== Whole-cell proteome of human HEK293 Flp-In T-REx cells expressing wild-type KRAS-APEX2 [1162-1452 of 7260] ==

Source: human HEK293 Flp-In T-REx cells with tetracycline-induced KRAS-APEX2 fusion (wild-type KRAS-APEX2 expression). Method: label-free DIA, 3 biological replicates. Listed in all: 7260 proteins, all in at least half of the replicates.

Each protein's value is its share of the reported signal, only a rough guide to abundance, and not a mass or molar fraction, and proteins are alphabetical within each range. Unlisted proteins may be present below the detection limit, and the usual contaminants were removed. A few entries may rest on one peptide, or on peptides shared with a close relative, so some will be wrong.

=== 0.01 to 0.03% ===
Symbol	Protein id
ACO2	Q99798
ACTL6A	O96019
ADAR	P55265
AHNAK	Q09666
AIP	O00170
ALDH1B1	P30837
AP1G1	O43747
AP2A1	O95782
AP2M1	Q96CW1
AP2S1	P53680
ARPC1A	Q92747
ASF1A	Q9Y294
ATP5MF	P56134
ATP6V1E1/ATP6V1E2	P36543
ATXN10	Q9UBB4
BAZ1A	Q9NRL2
BCAT2	O15382
BICD2	Q8TD16
BLMH	Q13867
BPNT1	O95861
BRI3BP	Q8WY22
BYSL	Q13895
CA2	P00918
CAPN1	P07384
CAPNS1	P04632
CARHSP1	Q9Y2V2
CAST	P20810
CCAR1	Q8IX12
CCDC86	Q9H6F5
CD47	Q08722
CD81	P60033
CDV3	Q9UKY7
CFAP20	Q9Y6A4
CIRBP	Q14011
COA6	Q5JTJ3
COPS3	Q9UNS2
COPS6	Q7L5N1
CPNE1	Q99829
CRKL	P46109
CTSB	P07858
CUL1	Q13616
CYB5B	O43169
DBN1	Q16643
DCAF7	P61962
DDAH1	O94760
DHFR	P00374
DIAPH1	O60610
DNAJA3	Q96EY1
DNM3	Q9UQ16
DNMT1	P26358
DR1	Q01658
DRG1	Q9Y295
DSP	P15924
DSTN	P60981
DYNC1I2	Q13409
EIF4G2	P78344
ENAH	Q8N8S7
ENO2	P09104
ERO1A	Q96HE7
ESRP2	Q9H6T0
FKBP10	Q96AY3
FKBP5	Q13451
FLNB	O75369
GALK1	P51570
GGCT	O75223
GPS1	Q13098
HACL1	Q9UJ83
HAT1	O14929
HYPK	Q9NX55
IDE	P14735
IDH3G	P51553
IGF2BP2	Q9Y6M1
KIF2A	O00139
KLC2	Q9H0B6
LAMP1	P11279
LETM1	O95202
LIG1	P18858
LYPLA1	O75608
MACF1	Q9UPN3
MCTS1/MCTS2	Q9ULC4
ME1	P48163
ME2	P23368
MEPCE	Q7L2J0
MSH6	P52701
MT-ATP6	P00846
MTHFD2	P13995
MYG1	Q9HB07
NAT10	Q9H0A0
NDUFA8	P51970
NDUFA9	Q16795
NDUFS7	O75251
NGLY1	Q96IV0
NIT2	Q9NQR4
NNT	Q13423
NOC2L	Q9Y3T9
NOC4L	Q9BVI4
NOP10	Q9NPE3
NPM3	O75607
NSDHL	Q15738
NSF	P46459
NSFL1C	Q9UNZ2
NT5C3A	Q9H0P0
NTPCR	Q9BSD7
NUDT19	A8MXV4
NUP210	Q8TEM1
NUP58	Q9BVL2
PAFAH1B2	P68402
PDAP1	Q13442
PDE12	Q6L8Q7
PM20D2	Q8IYS1
POLE3	Q9NRF9
PPAN	Q9NQ55
PPP1CB	P62140
PPP3CB	P16298
PQBP1	O60828
PRIM1	P49642
PRPF38B	Q5VTL8
PRRC1	Q96M27
PRRC2C	Q9Y520
PSMD10	O75832
PSMD4	P55036
PYCR2	Q96C36
RAB10	P61026
RAB14	P61106
RAB21	Q9UL25
RAD50	Q92878
RAE1	P78406
RAVER1	Q8IY67
RBBP9	O75884
RDX	P35241
RFC2	P35250
RFC5	P40937
RREB1	Q92766
RRP1	P56182
SARM1	Q6SZW1
SEC13	P55735
SEPHS1	P49903
SFXN3	Q9BWM7
SIGMAR1	Q99720
SKIC8	Q9GZS3
SNW1	Q13573
SNX2/SNX1	O60749
SNX3	O60493
SPCS3	P61009
SPRY4	Q9C004
SRP54	P61011
SRPRB	Q9Y5M8
SRRM1	Q8IYB3
STAU1	O95793
SUCLA2	Q9P2R7
SUGT1	Q9Y2Z0
TBC1D8B	Q0IIM8
TCEA1/TCEA2	P23193
THOP1	P52888
TMCO1	Q9UM00
TMEM43	Q9BTV4
TOMM34	Q15785
TRA2A	Q13595
TRAPPC10	P48553
TRRAP	Q9Y4A5
TUBG1	P23258
TWF2	Q6IBS0
UBAP2L	Q14157
UBE2E1	P51965
UBE2T	Q9NPD8
UBQLN2	Q9UHD9
UBR5	O95071
VAMP4	O75379
XPO5	Q9HAV4
XPOT	O43592
XRCC1	P18887
YTHDF2	Q9Y5A9
ZC3H14	Q6PJT7
ZC3H15	Q8WU90

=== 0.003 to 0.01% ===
Gene	Protein id
ADISSP	Q9GZN8
AP3B1/AP3B2	O00203
ARL8B	Q9NVJ2
ARPC5L	Q9BPX5
ATP6V1G1	O75348
BAX	Q07812
CAPN2	P17655
CAPZA2	P47755
CASP3	P42574
CDC73	Q6P1J9
CDK4	P11802
CFDP1	Q9UEE9
CHD4	Q14839
CLNS1A	P54105
COX7C	P15954
CPOX	P36551
CREB1/ATF1	P16220
CSTF2	P33240
DCTN1	Q14203
DNAJB11	Q9UBS4
DNAJC9	Q8WXX5
DRG2	P55039
DTYMK	P23919
EIF4A2	Q14240
EIF4E	P06730
EMG1	Q92979
ENY2	Q9NPA8
EPB41L3	Q9Y2J2
EXOSC4	Q9NPD3
FAM50A	Q14320
GLS	O94925
GNAI3	P08754
GRSF1	Q12849
GSS	P48637
HDLBP	Q00341
HK2	P52789
HP1BP3	Q5SSJ5
IGF2BP3	O00425
ILKAP	Q9H0C8
ITGB1	P05556
LSM6	P62312
LUC7L3	O95232
MAT2B	Q9NZL9
MMS19	Q96T76
MPDU1	O75352
MPI	P34949
MRI1	Q9BV20
MRPL37	Q9BZE1
MRPL38	Q96DV4
MRPS34	P82930
MSH3	P20585
MTA2	O94776
MTDH	Q86UE4
MTHFD1L	Q6UB35
MTPN	P58546
MTREX	P42285
NAE1	Q13564
NCAPD2	Q15021
NCSTN	Q92542
NDE1	Q9NXR1
NDUFA13	Q9P0J0
NDUFA5	Q16718
NDUFAF2	Q8N183
NDUFB10	O96000
NIPSNAP2	O75323
NKRF	O15226
NOMO3/NOMO1/NOMO2	P69849
NUBP1	P53384
NUDT3	O95989
OCIAD1	Q9NX40
P4HA1	P13674
PAFAH1B1	P43034
PDCD4	Q53EL6
PEG10	Q86TG7
PGM3	O95394
PMPCA	Q10713
POU6F2	P78424
PPWD1	Q96BP3
PRKACA	P17612
PRPF40A	O75400
PSMG1	O95456
PSPH	P78330
PTPN11	Q06124
RAB1B/RAB1C	Q9H0U4
RBM25	P49756
RNASEH2A	O75792
RPL7L1	Q6DKI1
RSU1	Q15404
SDF4	Q9BRK5
SEC23B	Q15437
SLC29A1	Q99808
SMC2	O95347
SNX6	Q9UNH7
SORD	Q00796
SRP72	O76094
SRSF5	Q13243
STK26/STK24	Q9P289
SUPT5H	O00267
TBCE	Q15813
TIMM10	P62072
TM9SF3	Q9HD45
TMEM167A	Q8TBQ9
TPD52L1	Q16890
TPP2	P29144
TRUB1	Q8WWH5
TSFM	P43897
TUBA3C/TUBA3D/TUBA3E/…	P0DPH7
TXLNA	P40222
UAP1	Q16222
UBLCP1	Q8WVY7
UBXN1	Q04323
UCHL5	Q9Y5K5
UFD1	Q92890
UFM1	P61960
USP9Y/USP9X	O00507
XPO7	Q9UIA9
ZNF326	Q5BKZ1